GIT1 – GIT ArfGAP 1 in Bos taurus [A0A3Q1M7Q3]

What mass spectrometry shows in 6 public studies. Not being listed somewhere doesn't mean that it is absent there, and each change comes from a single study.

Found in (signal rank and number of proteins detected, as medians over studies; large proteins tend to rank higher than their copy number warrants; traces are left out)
- arcuate nucleus; no. 860 of 4300 (1 study)
- myoblasts; no. 1700 of 4800 (1 study)
- anterior pituitary; no. 2000 of 3800 (1 study)
- rumen epithelium; no. 2000 of 3000 (1 study)
- testis; no. 2400 of 4400 (1 study)
- kidney; no. 3100 of 5200 (1 study)